C1qbp Complement component 1 Q subcomponent-binding protein, mitochondrial in Mus musculus (entries 1 to 243 of 487)

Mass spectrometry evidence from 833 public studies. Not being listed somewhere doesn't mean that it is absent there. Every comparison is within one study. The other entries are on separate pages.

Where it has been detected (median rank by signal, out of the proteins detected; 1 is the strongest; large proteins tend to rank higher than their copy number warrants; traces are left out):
renal proximal tubule cells [rank 62 of 2000 (1 study)]
pancreatic cancer cells [rank 140 of 7100 (1 study)]
Hoxb8 progenitor cells [rank 120 of 4800 (1 study)]
hepatoma cells [rank 180 of 8600 (1 study)]
Pfa1 cells [rank 120 of 4100 (1 study)]
small intestine [rank 200 of 5200 (3 studies, 180 to 710)]
neuroblastoma tumor [rank 260 of 8200 (2 studies, 200 to 330)]
lung fibroblasts [rank 250 of 7100 (1 study)]
Hoxb8-derived neutrophils [rank 200 of 3900 (1 study)]
pluripotent stem cells [rank 260 of 7000 (1 study)]
large intestine [rank 280 of 7300 (1 study)]
CGR8 cells [rank 260 of 6000 (1 study)]
MIN6 cells [rank 330 of 8300 (1 study)]
IMG microglial cells [rank 320 of 7700 (2 studies, 160 to 470)]
BV-2 cells [rank 290 of 6000 (5 studies, 170 to 440)]
spermatocytes [rank 320 of 7000 (1 study)]
Hepa 1-6 cells [rank 310 of 6100 (2 studies, 170 to 440)]
primary hepatocytes [rank 280 of 4900 (2 studies, 30 to 530)]
retinal progenitor cells [rank 280 of 4700 (1 study)]
Renca cells [rank 130 of 920 (1 study)]
preCFU-E bone marrow progenitors [rank 280 of 4400 (1 study)]
intestinal epithelial cells [rank 370 of 7300 (1 study)]
macrophages [rank 330 of 5500 (2 studies, 290 to 370)]
femur [rank 350 of 6200 (1 study)]
midbrain [rank 320 of 5100 (1 study)]
KP-1 cells [rank 280 of 3600 (1 study)]
NCU10K cells [rank 280 of 3600 (1 study)]
KPK cells [rank 280 of 3700 (1 study)]
colon epithelium (Mus musculus with Citrobacter rodentium) [rank 370 of 6300 (1 study)]
cardiac outflow tract [rank 370 of 6200 (1 study)]
ML-1 cells [rank 400 of 7000 (1 study)]
left ventricle [rank 340 of 4600 (7 studies, 96 to 1000)]
activated T cells [rank 240 of 2300 (1 study)]
C2C12 myoblasts [rank 210 of 1700 (1 study)]
neural stem cells [rank 340 of 4000 (3 studies, 130 to 620)]
marginal zone B cells [rank 380 of 4900 (1 study)]
heart infarct border zone [rank 290 of 2900 (1 study)]
hepatocytes [rank 330 of 3600 (6 studies, 19 to 2400)]
splenic marginal zone B cells [rank 380 of 4900 (1 study)]
forearm bone [rank 440 of 6400 (1 study)]
intestinal organoids [rank 380 of 4600 (3 studies, 310 to 490)]
heart [rank 330 of 3400 (38 studies, middle half 280 to 580)]
Ba/F3 cells [rank 400 of 4900 (3 studies, 270 to 730)]
gonadal adipose tissue [rank 460 of 6400 (1 study)]
full-grown oocytes [rank 270 of 2200 (1 study)]
bone marrow [rank 460 of 6200 (3 studies, 420 to 2000)]
AML cells [rank 440 of 5600 (1 study)]
oocytes and preimplantation embryos [rank 300 of 2600 (1 study)]
CD8+ T cells [rank 490 of 6500 (14 studies, middle half 370 to 540)]
granulosa cells [rank 340 of 3200 (1 study)]
cancer-associated fibroblasts [rank 450 of 5500 (1 study)]
intestinal dendritic cells [rank 150 of 580 (1 study)]
pelvis [rank 480 of 6100 (1 study)]
fetal liver HSPCs [rank 380 of 3800 (1 study)]
AML12 cells [rank 400 of 4100 (3 studies, 290 to 1100)]
hematopoietic progenitor cells [rank 510 of 6600 (1 study)]
blood progenitor cells [rank 600 of 8300 (1 study)]
cardiomyocytes [rank 260 of 1600 (4 studies, 210 to 410)]
mixed forebrain culture [rank 380 of 3300 (1 study)]
cortical GFP-negative cells [rank 420 of 3900 (2 studies, 400 to 440)]
bone marrow-derived dendritic cells [rank 380 of 3200 (1 study)]
J774A.1 cells (Mus musculus with Mycobacterium smegmatis) [rank 140 of 430 (1 study)]
iKras PDAC cells [rank 490 of 5100 (1 study)]
soleus muscle [rank 450 of 4200 (7 studies, 120 to 960)]
pancreatic epithelial cells [rank 510 of 5400 (1 study)]
C2C12 myotubes [rank 430 of 3700 (4 studies, 200 to 750)]
Pfa1 embryonic fibroblasts [rank 310 of 1900 (1 study)]
ovary [rank 590 of 6900 (2 studies, 520 to 660)]
embryonic stem cells [rank 500 of 4900 (26 studies, middle half 310 to 680)]
cortex [rank 470 of 4200 (3 studies, 240 to 3200)]
dentate gyrus granule cell layer [rank 450 of 3700 (1 study)]
cortical astrocytes [rank 250 of 1200 (1 study)]
thymus [rank 650 of 7800 (3 studies, 540 to 700)]
hippocampal neurons [rank 640 of 7300 (2 studies, 410 to 880)]
diaphragm [rank 590 of 6100 (1 study)]
reprogrammed hepatocytes [rank 470 of 3800 (1 study)]
RAW264.7 cells [rank 470 of 3800 (6 studies, 120 to 810)]
calvarial osteoblasts [rank 530 of 4800 (1 study)]
bEnd.3 cells [rank 560 of 5300 (2 studies, 410 to 700)]
peritoneal macrophages [rank 630 of 6800 (1 study)]
LSK hematopoietic stem and progenitor cells [rank 300 of 1500 (1 study)]
brown adipose tissue [rank 440 of 3300 (11 studies, middle half 420 to 590)]
muscle stem cells [rank 600 of 5900 (2 studies, 490 to 700)]
hippocampal CA pyramidal cell layer [rank 480 of 3800 (1 study)]
pre-B cells [rank 430 of 3000 (2 studies, 400 to 460)]
right ventricle [rank 550 of 4800 (4 studies, 240 to 1000)]
preMegE bone marrow progenitors [rank 510 of 4200 (1 study)]
striatum [rank 540 of 4700 (9 studies, middle half 500 to 850)]
brain [rank 540 of 4700 (40 studies, middle half 410 to 850)]
gonadal white adipocytes [rank 700 of 7600 (1 study)]
cortical neurons (Mus musculus with West Nile virus) [rank 560 of 4800 (1 study)]
cultured hippocampal neurons [rank 540 of 4400 (1 study)]
LM3 cells [rank 630 of 5800 (1 study)]
spinal cord macrophages [rank 760 of 8400 (1 study)]
colon epithelial cells [rank 570 of 4700 (5 studies, 130 to 720)]
J774A.1 cells [rank 470 of 3200 (2 studies, 200 to 740)]
primary myoblasts [rank 590 of 5000 (2 studies, 590 to 600)]
γδT17 cells [rank 660 of 6100 (1 study)]
bone marrow stromal cells [rank 240 of 800 (1 study)]
embryonic cerebral cortex [rank 680 of 6200 (2 studies, 500 to 850)]
fibroblasts [rank 690 of 6400 (2 studies, 320 to 1100)]
oocytes [rank 460 of 2800 (6 studies, 170 to 960)]
intestinal smooth muscle [rank 270 of 960 (1 study)]
spleen T cells [rank 510 of 3300 (1 study)]
spleen [rank 690 of 6100 (13 studies, middle half 490 to 1000)]
cortical cultures (Mus musculus with Human alphaherpesvirus 1) [rank 570 of 4100 (1 study)]
forebrain [rank 610 of 4700 (2 studies, 450 to 770)]
hypothalamus [rank 560 of 3900 (9 studies, middle half 480 to 790)]
activated splenocytes [rank 640 of 5000 (1 study)]
C2C12 cells [rank 700 of 6100 (2 studies, 210 to 1200)]
Hoxb8-derived macrophages [rank 640 of 5100 (2 studies, 400 to 880)]
Y1 cells [rank 520 of 3400 (1 study)]
kidney cortex [rank 380 of 1700 (2 studies, 290 to 460)]
astrocytes [rank 750 of 6800 (2 studies, 230 to 1300)]
cortical cultures [rank 480 of 2700 (2 studies, 430 to 520)]
pericytes [rank 650 of 5000 (1 study)]
tibialis anterior muscle [rank 410 of 2000 (3 studies, 390 to 520)]
small cell lung cancer cells [rank 710 of 5700 (1 study)]
heart left ventricle [rank 440 of 2200 (5 studies, 380 to 540)]
NIH-3T3 cells [rank 600 of 4100 (10 studies, middle half 250 to 770)]
brain endothelial cells [rank 620 of 4300 (5 studies, 540 to 1300)]
RAW264.7 cells (Mus musculus with Streptococcus suis) [rank 500 of 2800 (1 study)]
activated B cells [rank 840 of 7800 (2 studies, 420 to 1300)]
gastruloids [rank 680 of 5000 (1 study)]
cerebellum [rank 570 of 3500 (10 studies, middle half 360 to 1100)]
forebrain excitatory neurons [rank 660 of 4700 (1 study)]
intestine [rank 750 of 6000 (4 studies, 380 to 2900)]
pancreas [rank 670 of 4800 (4 studies, 490 to 870)]
kidney [rank 710 of 5100 (27 studies, middle half 550 to 910)]
CD4+ T cells [rank 790 of 6100 (9 studies, middle half 550 to 1000)]
Neuro-2a cells [rank 740 of 5200 (4 studies, 380 to 5100)]
embryonic fibroblasts [rank 710 of 4800 (26 studies, middle half 420 to 990)]
E0771 cells [rank 800 of 6000 (1 study)]
lineage-negative bone marrow cells [rank 650 of 4000 (1 study)]
kidney (Mus musculus with Mouse kidney parvovirus) [rank 470 of 2100 (1 study)]
embryonic heart ventricle [rank 230 of 500 (1 study)]
frontal cortex [rank 680 of 4200 (1 study)]
brainstem [rank 600 of 3300 (1 study)]
stomach [rank 930 of 7700 (3 studies, 380 to 1300)]
Paneth cells [rank 720 of 4600 (1 study)]
cytotoxic T cells [rank 860 of 6600 (5 studies, 650 to 1000)]
rectus femoris muscle [rank 550 of 2700 (1 study)]
spleen B cells [rank 830 of 5900 (2 studies, 570 to 1100)]
subcutaneous white adipose tissue [rank 840 of 6100 (3 studies, 450 to 3100)]
skeletal muscle fibers [rank 450 of 1700 (2 studies, 360 to 530)]
tenocytes [rank 870 of 6200 (1 study)]
muscle [rank 650 of 3500 (2 studies, 650 to 660)]
calvaria [rank 740 of 4600 (1 study)]
somites [rank 960 of 7500 (1 study)]
Th2 cells [rank 940 of 7200 (2 studies, 170 to 1700)]
kidney abscess (Mus musculus with Staphylococcus aureus) [rank 510 of 2100 (1 study)]
corpus callosum [rank 810 of 5100 (2 studies, 490 to 1100)]
Th17 cells [rank 640 of 3100 (1 study)]
kidney medullary cells [rank 750 of 4200 (1 study)]
pancreatic islets [rank 880 of 5900 (5 studies, 540 to 2000)]
liver [rank 770 of 4500 (91 studies, middle half 540 to 1200)]
round spermatids [rank 920 of 6100 (2 studies, 700 to 1100)]
gonadal white adipose tissue [rank 380 of 1000 (1 study)]
naive CD8+ T cells [rank 810 of 4700 (2 studies, 580 to 1000)]
LLC cells [rank 880 of 5500 (1 study)]
thalamus [rank 860 of 5200 (2 studies, 620 to 1100)]
Purkinje cells [rank 620 of 2600 (1 study)]
T-cell blasts [rank 770 of 4100 (1 study)]
BMA3.1A7 cells [rank 900 of 5500 (1 study)]
cortical neurons [rank 880 of 5200 (8 studies, middle half 600 to 1300)]
hippocampus [rank 790 of 4100 (42 studies, middle half 480 to 1000)]
abscess interface (Mus musculus with Staphylococcus aureus) [rank 570 of 2200 (1 study)]
anterior presomitic mesoderm [rank 1100 of 7500 (1 study)]
primary neurons [rank 1200 of 9200 (1 study)]
skin fibroblasts [rank 900 of 5400 (1 study)]
immortalized macrophages [rank 870 of 4900 (1 study)]
posterior presomitic mesoderm [rank 1100 of 7400 (1 study)]
prefrontal cortex [rank 1000 of 6200 (3 studies, 690 to 1900)]
sperm [rank 820 of 4200 (3 studies, 670 to 1600)]
Paneth cells (Mus musculus with Salmonella enterica) [rank 860 of 4600 (1 study)]
motor cortex [rank 580 of 2100 (1 study)]
cecum [rank 830 of 4200 (1 study)]
gastrocnemius muscle [rank 710 of 3100 (6 studies, 440 to 1400)]
RIL-175 cells [rank 560 of 1900 (1 study)]
microglia [rank 940 of 5200 (9 studies, middle half 480 to 980)]
peritoneal exudate cells [rank 910 of 4700 (1 study)]
blastocyst [rank 850 of 4200 (5 studies, 270 to 2100)]
bone marrow pro/pre-B cells [rank 850 of 4200 (1 study)]
T cells [rank 940 of 5100 (4 studies, 620 to 1600)]
mesangial cells [rank 780 of 3500 (1 study)]
back skin [rank 800 of 3600 (1 study)]
cultured microglia [rank 1100 of 7000 (1 study)]
dentate gyrus [rank 830 of 3800 (2 studies, 350 to 1300)]
hematopoietic stem cells [rank 530 of 1500 (3 studies, 160 to 800)]
glomerular endothelial cells [rank 860 of 4000 (1 study)]
skeletal muscle [rank 770 of 3200 (16 studies, middle half 520 to 1100)]
spermatogonia [rank 1000 of 5900 (2 studies, 480 to 1600)]
jejunum [rank 1000 of 5400 (3 studies, 830 to 1900)]
morula [rank 780 of 3300 (3 studies, 71 to 2500)]
cerebral cortex [rank 950 of 4800 (14 studies, middle half 500 to 1100)]
epididymal white adipose tissue [rank 1000 of 5500 (4 studies, 750 to 1700)]
superior mesenteric artery [rank 680 of 2400 (1 study)]
triceps brachii muscle [rank 620 of 2000 (1 study)]
B16-F10 cells [rank 1200 of 7400 (1 study)]
natural killer cells [rank 960 of 4600 (1 study)]
B cells [rank 1100 of 6000 (3 studies, 950 to 1100)]
suprachiasmatic nucleus [rank 550 of 1500 (1 study)]
2-cell embryo [rank 610 of 1800 (2 studies, 320 to 900)]
splenic red pulp macrophages [rank 1100 of 6400 (1 study)]
CT26 cells [rank 650 of 2100 (1 study)]
lacrimal gland [rank 540 of 1500 (1 study)]
MutuDC cells [rank 1100 of 6400 (1 study)]
podocytes [rank 1100 of 5500 (2 studies, 860 to 1300)]
splenic CD4+ T cells [rank 590 of 1700 (1 study)]
spinal cord [rank 820 of 3300 (5 studies, 600 to 1400)]
olfactory bulb [rank 820 of 3200 (2 studies, 450 to 1200)]
cortico-hippocampal neurons [rank 890 of 3800 (1 study)]
colon [rank 830 of 3300 (10 studies, middle half 600 to 1100)]
intestinal crypt (Paneth cell-enriched) [rank 460 of 1000 (1 study)]
ventral mesencephalon [rank 560 of 1500 (1 study)]
MII oocytes [rank 900 of 3800 (4 studies, 230 to 2800)]
testis [rank 1100 of 5500 (8 studies, middle half 970 to 1700)]
proximal colon [rank 1100 of 5900 (1 study)]
mast cells [rank 1200 of 6600 (1 study)]
embryo [rank 1100 of 5400 (2 studies, 850 to 1400)]
distal colon [rank 1200 of 6000 (1 study)]
medial forebrain bundle [rank 580 of 1500 (1 study)]
extensor digitorum longus muscle [rank 880 of 3400 (2 studies, 540 to 1200)]
lung [rank 1200 of 5700 (18 studies, middle half 900 to 1500)]
bone marrow-derived macrophages [rank 1100 of 5100 (11 studies, middle half 840 to 1500)]
EpH4 cells [rank 660 of 1800 (1 study)]
kidney tubules [rank 1200 of 6100 (2 studies, 1100 to 1300)]
1-cell embryo [rank 700 of 2000 (2 studies, 400 to 1000)]
immortalized bone marrow-derived macrophages [rank 1000 of 4300 (4 studies, 490 to 1500)]
cerebral microvessels [rank 760 of 2300 (1 study)]
caudate putamen [rank 610 of 1500 (1 study)]
CLU177 cells [rank 1000 of 4100 (1 study)]
flexor digitorum brevis muscle [rank 670 of 1700 (1 study)]
muscle satellite cells [rank 850 of 2700 (1 study)]
alveolar macrophages [rank 1000 of 4000 (1 study)]
kidney glomerulus [rank 1600 of 8800 (1 study)]
dorsal root ganglion [rank 1500 of 7900 (3 studies, 1400 to 1700)]
hepatocellular carcinoma tumor [rank 560 of 1100 (1 study)]
lung endothelial cells [rank 510 of 900 (1 study)]
circle of Willis [rank 1100 of 4000 (1 study)]
pancreatic cancer organoids [rank 1200 of 5100 (1 study)]
lymph node fibroblastic reticular cells [rank 920 of 2800 (1 study)]
head [rank 1300 of 5800 (1 study)]